ZSWIM9 Uncharacterized protein ZSWIM9 in Homo sapiens [Q86XI8]

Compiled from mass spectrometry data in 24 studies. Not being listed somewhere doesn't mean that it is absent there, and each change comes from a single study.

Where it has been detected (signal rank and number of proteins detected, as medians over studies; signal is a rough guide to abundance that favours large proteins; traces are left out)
• meninges | #240 of 3100 (1 study)
• skull | #730 of 4200 (2 studies, 200 to 1300)
• tumor interstitial fluid | #1000 of 2200 (1 study)
• lung tumor | #2100 of 6800 (2 studies, 1600 to 2500)
• embryonic stem cells | #2700 of 6900 (1 study)
• skull bone marrow | #2500 of 4300 (1 study)
• blastocyst | #3000 of 5800 (1 study)
• pelvis bone marrow | #3200 of 5500 (1 study)
• embryoid bodies | #3600 of 7200 (1 study)
• vertebra bone marrow | #3200 of 5400 (1 study)
• tumor | #3700 of 6200 (1 study)
• vertebra | #3800 of 5700 (1 study)
• iPSC-derived dopaminergic neurons | #4800 of 8800 (1 study)
• D283 Med cells | #6100 of 9600 (1 study)
• LS180 cells | #6500 of 11000 (1 study)
• MAST109 cells | #5900 of 8700 (1 study)
• SH-SY5Y cells | #6000 of 8700 (1 study)
• MDA-MB-468 cells | #6700 of 11000 (1 study)

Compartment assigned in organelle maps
• nucleus | NCI-H1975 cells, NCI-H2009 cells, NCI-H727 cells

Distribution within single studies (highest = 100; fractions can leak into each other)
• embryoid bodies 100, foreskin fibroblasts 38, induced pluripotent stem cells 32
• MHH-CALL-3 cells 100, COG-LL-394h cells 84, NALL-1 cells 82, COG-LL-402h cells 76, down to A3 cells 41
• skull 100, vertebra 42
• fractions of neural stem cells: nucleus 100, whole 51, cytosol 25

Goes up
• embryoid bodies vs iPSCs, in embryoid bodies differentiated from human hi12 iPSCs vs human hi12 induced pluripotent stem cells: 2.9x (n=3)
• large cell neuroendocrine carcinoma vs adenocarcinoma, in early-stage non-small cell lung cancer tumours: 1.6x (n=10)
• 5 uM brequinar (24 h) vs DMSO, in human PaTu-8988T pancreatic cancer cells: 1.3x (n=3)

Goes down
• Inflachromene (5 days) vs untreated, in proliferative early-passage human IMR90 lung fibroblasts: quantified only in untreated (n=3)
• day 4 of differentiation vs day 0 iPSCs, in human Ff-I01 iPSCs differentiated into hepatocyte-like cells in 2D culture: 1.8x (n=2)
• day 13 of differentiation vs day 0 iPSCs, in human Ff-I01 iPSCs differentiated into hepatocyte-like cells in 2D culture: 3.6x (n=3)
• day 17 of differentiation vs day 0 iPSCs, in human Ff-I01 iPSCs differentiated into hepatocyte-like cells in 2D culture: 7.7x (n=2)
• day 21 of differentiation vs day 0 iPSCs, in human Ff-I01 iPSCs differentiated into hepatocyte-like cells in 2D culture: 11x (n=3)
• differentiation for 10 days vs undifferentiated, wild type, in human SH-SY5Y neuroblastoma cells: 1.8x (n=3)
• 1 nM R1881 for 28 h vs DMSO, in human VCaP prostate cancer cells after 2 days in hormone-deprived medium: 1.7x (n=3)

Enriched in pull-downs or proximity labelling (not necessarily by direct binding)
• FLAG-USP19 pull-down vs FLAG-MXRA8 pull-down, in anti-FLAG pull-downs from human HEK293T cells: quantified only in USP19 bait (n=4)
• EZH2 ProtA-TurboID vs IgG control, after DMSO, in human NCI-H69 small cell lung cancer cells: 3.3x (n=3)
• SUMO2/3 pull-down vs IgG control pull-down, vehicle-treated, in RIME chromatin pull-downs from human VCaP cells: quantified only in SUMO DMSO vehicle (n=3)

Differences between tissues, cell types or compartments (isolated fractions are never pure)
• nucleus vs whole cell input, in human neural stem cells: 2x higher (n=4)
• nucleus vs cytosol, in human neural stem cells: 3.9x higher (n=4)
• skull vs pelvis, in Homo sapiens: 4x higher (n=15)
• skull vs vertebra, in Homo sapiens: 2.4x higher (n=15)